## VPS37A, Uncharacterized protein, Sus scrofa

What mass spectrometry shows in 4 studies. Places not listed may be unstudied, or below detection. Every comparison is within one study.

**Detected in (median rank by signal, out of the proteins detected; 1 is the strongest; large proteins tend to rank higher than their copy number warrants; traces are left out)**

- endometrium — #2800 of 5100 (1 study)
- pancreatic ductal organoids — #3800 of 8300 (1 study)
- right ventricle — #3000 of 5000 (1 study)
- left ventricle — #3000 of 5000 (1 study)
- longissimus dorsi muscle — #3100 of 5100 (1 study)
- right atrium — #3500 of 5200 (1 study)
- left atrium — #3500 of 5200 (1 study)